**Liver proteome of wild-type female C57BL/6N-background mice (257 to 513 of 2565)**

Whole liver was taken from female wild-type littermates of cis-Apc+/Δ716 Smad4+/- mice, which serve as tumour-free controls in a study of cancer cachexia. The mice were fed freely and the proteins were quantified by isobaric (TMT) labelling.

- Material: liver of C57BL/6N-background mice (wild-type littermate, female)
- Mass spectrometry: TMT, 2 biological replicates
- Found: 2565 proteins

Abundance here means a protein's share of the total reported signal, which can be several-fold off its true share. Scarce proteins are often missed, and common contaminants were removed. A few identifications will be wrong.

symbol	protein	share (%)
Cyb5a	Cytochrome b5	0.11
Atp5pb	ATP synthase peripheral stalk subunit b, mitochondrial	0.11
Ivd	Isovaleryl-CoA dehydrogenase, mitochondrial	0.1
Rpl5	Large ribosomal subunit protein uL18	0.1
Rpl7a	Large ribosomal subunit protein eL8	0.1
Kmo	Kynurenine 3-monooxygenase	0.1
Rplp0	Large ribosomal subunit protein uL10	0.1
Rps11	Small ribosomal subunit protein uS17	0.1
Kyat3	Kynurenine--oxoglutarate transaminase 3	0.1
Cyp2d10	Cytochrome P450 2D10	0.1
Dpyd	Dihydropyrimidine dehydrogenase [NADP(+)]	0.1
Atp5pd	ATP synthase peripheral stalk subunit d, mitochondrial	0.1
Rps9	Small ribosomal subunit protein uS4	0.1
Cs	Citrate synthase, mitochondrial	0.1
Ndrg2	Protein NDRG2	0.1
Anxa5	Annexin A5	0.1
Hsd17b13	17-beta-hydroxysteroid dehydrogenase 13	0.099
Phb1	Prohibitin 1	0.098
Rpl6	Large ribosomal subunit protein eL6	0.096
Tufm	Elongation factor Tu, mitochondrial	0.096
Ganab	Neutral alpha-glucosidase AB	0.095
H1-4	Histone H1.4	0.095
Plec	Plectin	0.093
Cox4i1	Cytochrome c oxidase subunit 4 isoform 1, mitochondrial	0.093
Cyp2c50	Cytochrome P450 2C50	0.093
Ncl	Nucleolin	0.092
Pcca	Propionyl-CoA carboxylase alpha chain, mitochondrial	0.091
Ndufs1	NADH-ubiquinone oxidoreductase 75 kDa subunit, mitochondrial	0.09
Gpt	Alanine aminotransferase 1	0.09
Ugt2a3	UDP-glucuronosyltransferase 2A3	0.09
Uqcrb	Cytochrome b-c1 complex subunit 7	0.09
Akr7a2	Aflatoxin B1 aldehyde reductase member 2	0.09
Cpt1a	Carnitine O-palmitoyltransferase 1, liver isoform	0.089
Atp5pf	ATP synthase peripheral stalk subunit F6, mitochondrial	0.089
Hyou1	Hypoxia up-regulated protein 1	0.089
Hibch	3-hydroxyisobutyryl-CoA hydrolase, mitochondrial	0.089
Lcp1	Plastin-2	0.089
Ctsd	Cathepsin D	0.088
Rpsa	Small ribosomal subunit protein uS2	0.088
Fmo3	Flavin-containing monooxygenase 3	0.088
Cbs	Cystathionine beta-synthase	0.087
Cox5b	Cytochrome c oxidase subunit 5B, mitochondrial	0.087
Pdia5	Protein disulfide-isomerase A5	0.087
Sod1	Superoxide dismutase [Cu-Zn]	0.087
Akr1c13	Aldo-keto reductase family 1 member C13	0.087
Pipox	Peroxisomal sarcosine oxidase	0.086
Gsto1	Glutathione S-transferase omega-1	0.086
Prdx2	Peroxiredoxin-2	0.086
Acly	ATP-citrate synthase	0.085
Ugdh	UDP-glucose 6-dehydrogenase	0.085
Park7	Parkinson disease protein 7 homolog	0.084
Ogdh	2-oxoglutarate dehydrogenase complex component E1	0.084
Ndufa4	Cytochrome c oxidase subunit NDUFA4	0.084
Gsta2	Glutathione S-transferase A2	0.084
Acox2	Peroxisomal acyl-coenzyme A oxidase 2	0.084
Ak3	GTP:AMP phosphotransferase AK3, mitochondrial	0.083
Acat2	Acetyl-CoA acetyltransferase, cytosolic	0.083
Gm4952	Glycine N-acyltransferase-like protein	0.082
Hibadh	3-hydroxyisobutyrate dehydrogenase, mitochondrial	0.082
Eif4a1	Eukaryotic initiation factor 4A-I	0.082
Lrpprc	Leucine-rich PPR motif-containing protein, mitochondrial	0.081
Copa	Coatomer subunit alpha	0.081
Chdh	Choline dehydrogenase, mitochondrial	0.08
Pon1	Serum paraoxonase/arylesterase 1	0.08
Pklr	Pyruvate kinase PKLR	0.08
Vdac3	Non-selective voltage-gated ion channel VDAC3	0.079
Me1	NADP-dependent malic enzyme	0.078
Eprs1	Bifunctional glutamate/proline--tRNA ligase	0.078
Ces1	Liver carboxylesterase 1	0.078
Agxt	Alanine--glyoxylate aminotransferase	0.078
Hpx	Hemopexin	0.078
Rpl13a	Large ribosomal subunit protein uL13	0.077
Sult1d1	Sulfotransferase 1 family member D1	0.077
Cox5a	Cytochrome c oxidase subunit 5A, mitochondrial	0.077
Serpina1d	Alpha-1-antitrypsin 1-4	0.077
Cyp1a2	Cytochrome P450 1A2	0.077
Rps8	Small ribosomal subunit protein eS8	0.077
Slc25a20	Mitochondrial carnitine/acylcarnitine carrier protein	0.076
Cfl1	Cofilin-1	0.076
H2ac20	Histone H2A type 2-C	0.076
Ddx5	Probable ATP-dependent RNA helicase DDX5	0.076
Cbr1	Carbonyl reductase [NADPH] 1	0.075
Rpn2	Dolichyl-diphosphooligosaccharide--protein glycosyltransferase subunit 2	0.075
Cox6b1	Cytochrome c oxidase subunit 6B1	0.075
Cyp3a13	Cytochrome P450 3A13	0.075
Pabpc1	Polyadenylate-binding protein 1	0.075
Dhrs4	Dehydrogenase/reductase SDR family member 4	0.075
Rps18	Small ribosomal subunit protein uS13	0.074
Rpl17	Large ribosomal subunit protein uL22	0.074
Agxt2	Alanine--glyoxylate aminotransferase 2, mitochondrial	0.074
Stard10	START domain-containing protein 10	0.073
Prodh	Proline dehydrogenase 1, mitochondrial	0.073
Nit2	Omega-amidase NIT2	0.073
Amdhd1	Probable imidazolonepropionase	0.073
Gpi	Glucose-6-phosphate isomerase	0.072
Lmna	Prelamin-A/C	0.072
Gbe1	1,4-alpha-glucan-branching enzyme	0.072
Slc25a15	Mitochondrial ornithine transporter 1	0.072
Ywhae	14-3-3 protein epsilon	0.072
Pebp1	Phosphatidylethanolamine-binding protein 1	0.072
Fgb	Fibrinogen beta chain	0.072
Gys2	Glycogen [starch] synthase, liver	0.072
Mug1	Murinoglobulin-1	0.071
Pcbp1	Poly(rC)-binding protein 1	0.071
Lonp1	Lon protease homolog, mitochondrial	0.071
Hsd17b10	3-hydroxyacyl-CoA dehydrogenase type-2	0.071
Papss2	Bifunctional 3'-phosphoadenosine 5'-phosphosulfate synthase 2	0.071
Ces2a	Pyrethroid hydrolase Ces2a	0.07
Comt	Catechol O-methyltransferase	0.07
Rps16	Small ribosomal subunit protein uS9	0.07
Prdx3	Thioredoxin-dependent peroxide reductase, mitochondrial	0.07
Pdha1	Pyruvate dehydrogenase E1 component subunit alpha, somatic form, mitochondrial	0.07
Aldh1a7	Aldehyde dehydrogenase, cytosolic 1	0.069
Cmbl	Carboxymethylenebutenolidase homolog	0.068
Hnrnpk	Heterogeneous nuclear ribonucleoprotein K	0.068
Gstt1	Glutathione S-transferase theta-1	0.067
Gstm2	Glutathione S-transferase Mu 2	0.067
Gclc	Glutamate--cysteine ligase catalytic subunit	0.067
Vars1	Valine--tRNA ligase	0.067
Rplp2	Large ribosomal subunit protein P2	0.067
Pccb	Propionyl-CoA carboxylase beta chain, mitochondrial	0.066
Cyp2c23	Cytochrome P450 2C44	0.066
Rpl24	Large ribosomal subunit protein eL24	0.066
Eif3a	Eukaryotic translation initiation factor 3 subunit A	0.066
Cct3	T-complex protein 1 subunit gamma	0.066
Rps13	Small ribosomal subunit protein uS15	0.066
Cyp2c70	Cytochrome P450 2C70	0.066
Vim	Vimentin	0.065
Mpc2	Mitochondrial pyruvate carrier 2	0.065
Abhd14b	Putative protein-lysine deacylase ABHD14B	0.065
Rpl14	Large ribosomal subunit protein eL14	0.065
Hoga1	4-hydroxy-2-oxoglutarate aldolase, mitochondrial	0.065
Trap1	Heat shock protein 75 kDa, mitochondrial	0.065
Rpl10a	Large ribosomal subunit protein uL1	0.065
Ap1b1	AP-1 complex subunit beta-1	0.064
Vcl	Vinculin	0.064
Rpl23a	Large ribosomal subunit protein uL23	0.064
Akr1d1	Aldo-keto reductase family 1 member D1	0.064
Dars1	Aspartate--tRNA ligase, cytoplasmic	0.064
Pdia6	Protein disulfide-isomerase A6	0.064
Ndufa10	NADH dehydrogenase [ubiquinone] 1 alpha subcomplex subunit 10, mitochondrial	0.063
Aars1	Alanine--tRNA ligase, cytoplasmic	0.063
Nipsnap1	Protein NipSnap homolog 1	0.063
Cox6c	Cytochrome c oxidase subunit 6C	0.063
Rps25	Small ribosomal subunit protein eS25	0.063
Tars1	Threonine--tRNA ligase 1, cytoplasmic	0.063
Atp2a2	Sarcoplasmic/endoplasmic reticulum calcium ATPase 2	0.062
Mvp	Major vault protein	0.062
Rps10	Small ribosomal subunit protein eS10	0.062
Pgam1	Phosphoglycerate mutase 1	0.062
Psme1	Proteasome activator complex subunit 1	0.061
Dstn	Destrin	0.061
Eci2	Enoyl-CoA delta isomerase 2	0.061
Rpl23	Large ribosomal subunit protein uL14	0.061
Gatd3	Glutamine amidotransferase-like class 1 domain-containing protein 3, mitochondrial	0.061
Apoe	Apolipoprotein E	0.061
Fn1	Fibronectin	0.061
Hspa4	Heat shock 70 kDa protein 4	0.061
Hmgcl	Hydroxymethylglutaryl-CoA lyase, mitochondrial	0.06
Bckdha	2-oxoisovalerate dehydrogenase subunit alpha, mitochondrial	0.06
Pkm	Pyruvate kinase PKM	0.06
Spr	Sepiapterin reductase	0.06
Rps15a	Small ribosomal subunit protein uS8	0.059
Iigp1	Interferon-inducible GTPase 1	0.059
Vdac2	Non-selective voltage-gated ion channel VDAC2	0.059
Csad	Cysteine sulfinic acid decarboxylase	0.059
Cct7	T-complex protein 1 subunit eta	0.059
Txn	Thioredoxin	0.059
Hnrnpu	Heterogeneous nuclear ribonucleoprotein U	0.059
Sar1b	Small COPII coat GTPase SAR1B	0.059
Pls3	Plastin-3	0.059
Slc25a10	Mitochondrial dicarboxylate carrier	0.059
Mtarc1	Mitochondrial amidoxime-reducing component 1	0.059
Pecr	Peroxisomal trans-2-enoyl-CoA reductase	0.058
Sult2a8	Sulfotransferase 2A8	0.058
Fgg	Fibrinogen gamma chain	0.058
Pdhb	Pyruvate dehydrogenase E1 component subunit beta, mitochondrial	0.058
Ndufv1	NADH dehydrogenase [ubiquinone] flavoprotein 1, mitochondrial	0.058
Sec14l4	SEC14-like protein 4	0.057
Pcbd1	Pterin-4-alpha-carbinolamine dehydratase	0.057
Rpl13	Large ribosomal subunit protein eL13	0.057
Cct8	T-complex protein 1 subunit theta	0.057
Tubb4b	Tubulin beta-4B chain	0.057
Cct4	T-complex protein 1 subunit delta	0.056
Ces2e	Pyrethroid hydrolase Ces2e	0.056
Eif5a	Eukaryotic translation initiation factor 5A-1	0.056
Sds	L-serine dehydratase/L-threonine deaminase	0.056
Hnrnpa3	Heterogeneous nuclear ribonucleoprotein A3	0.056
Dlst	Dihydrolipoyllysine-residue succinyltransferase component of 2-oxoglutarate dehydrogenase complex, mitochondrial	0.056
H6pd	GDH/6PGL endoplasmic bifunctional protein	0.056
Ran	GTP-binding nuclear protein Ran	0.056
Grhpr	Glyoxylate reductase/hydroxypyruvate reductase	0.056
Eif4g1	Eukaryotic translation initiation factor 4 gamma 1	0.056
Ldhd	Probable D-lactate dehydrogenase, mitochondrial	0.056
Gk	Glycerol kinase	0.055
Tecr	Very-long-chain enoyl-CoA reductase	0.055
Tln1	Talin-1	0.055
Keg1	Glycine N-acyltransferase-like protein Keg1	0.055
Rps6	Small ribosomal subunit protein eS6	0.055
Lrp1	Prolow-density lipoprotein receptor-related protein 1	0.054
Rpl8	Large ribosomal subunit protein uL2	0.054
Tpm3	Tropomyosin alpha-3 chain	0.054
Suox	Sulfite oxidase, mitochondrial	0.054
Stip1	Stress-induced-phosphoprotein 1	0.054
Hagh	Hydroxyacylglutathione hydrolase, mitochondrial	0.054
Rps17	Small ribosomal subunit protein eS17	0.054
Rps19	Small ribosomal subunit protein eS19	0.054
Cyp4a14	Cytochrome P450 4A14	0.054
Eef1d	Elongation factor 1-delta	0.054
Ctsb	Cathepsin B	0.053
Rpl9	Large ribosomal subunit protein uL6	0.053
Lgals9	Galectin-9	0.053
Lrrc59	Leucine-rich repeat-containing protein 59	0.053
Copb2	Coatomer subunit beta'	0.053
Hnrnpm	Heterogeneous nuclear ribonucleoprotein M	0.053
Rpl35a	Large ribosomal subunit protein eL33	0.053
Ddx3x	ATP-dependent RNA helicase DDX3X	0.053
Psma7	Proteasome subunit alpha type-7	0.053
Ugt3a2	UDP-glucuronosyltransferase 3A2	0.052
Khk	Ketohexokinase	0.052
Aldoa	Fructose-bisphosphate aldolase A	0.052
Acta1	Actin, alpha skeletal muscle	0.052
Fabp4	Fatty acid-binding protein, adipocyte	0.052
Sec31a	Protein transport protein Sec31A	0.052
Cisd1	CDGSH iron-sulfur domain-containing protein 1	0.052
Ywhag	14-3-3 protein gamma	0.052
Phyh	Phytanoyl-CoA dioxygenase, peroxisomal	0.052
Gldc	Glycine dehydrogenase (decarboxylating), mitochondrial	0.052
Rpl18	Large ribosomal subunit protein eL18	0.051
Slc25a1	Tricarboxylate transport protein, mitochondrial	0.051
Calm2	Calmodulin-2	0.051
Dcxr	L-xylulose reductase	0.051
Serpina3k	Serine protease inhibitor A3K	0.051
Hp	Haptoglobin	0.051
Rpl10	Large ribosomal subunit protein uL16	0.05
Bcap31	B-cell receptor-associated protein 31	0.05
Rpl28	Large ribosomal subunit protein eL28	0.05
Sec23a	Protein transport protein Sec23A	0.049
H1-0	Histone H1.0	0.049
Mtco2	Cytochrome c oxidase subunit 2	0.049
Crot	Peroxisomal carnitine O-octanoyltransferase	0.049
Ttpa	Alpha-tocopherol transfer protein	0.049
Eef1b	Elongation factor 1-beta	0.049
Pa2g4	Proliferation-associated protein 2G4	0.049
Rps12	Small ribosomal subunit protein eS12	0.049
Ddost	Dolichyl-diphosphooligosaccharide--protein glycosyltransferase 48 kDa subunit	0.048
Rpl18a	Large ribosomal subunit protein eL20	0.048
Gpt2	Alanine aminotransferase 2	0.048
Msra	Mitochondrial peptide methionine sulfoxide reductase	0.048
Pcyt2	Ethanolamine-phosphate cytidylyltransferase	0.048
Ptges3	Prostaglandin E synthase 3	0.048
Mmut	Methylmalonyl-CoA mutase, mitochondrial	0.047
Pgd	6-phosphogluconate dehydrogenase, decarboxylating	0.047
Ttc38	Tetratricopeptide repeat protein 38	0.047
Stt3a	Dolichyl-diphosphooligosaccharide--protein glycosyltransferase subunit STT3A	0.047
Psmd2	26S proteasome non-ATPase regulatory subunit 2	0.047
Xdh	Xanthine dehydrogenase/oxidase	0.047